Title: eno (Enolase) in Aggregatibacter aphrophilus

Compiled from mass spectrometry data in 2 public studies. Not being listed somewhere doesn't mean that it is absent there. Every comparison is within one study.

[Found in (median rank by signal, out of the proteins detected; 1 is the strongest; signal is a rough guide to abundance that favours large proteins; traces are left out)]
cultured cells	#10 of 1600 (1 study)
HGEK-16 gingival keratinocytes (Homo sapiens with Aggregatibacter aphrophilus with Aggregatibacter actinomycetemcomitans)	#2000 of 3300 (1 study)
HGEK-16 gingival keratinocytes (Homo sapiens with Aggregatibacter aphrophilus)	#2200 of 3300 (1 study)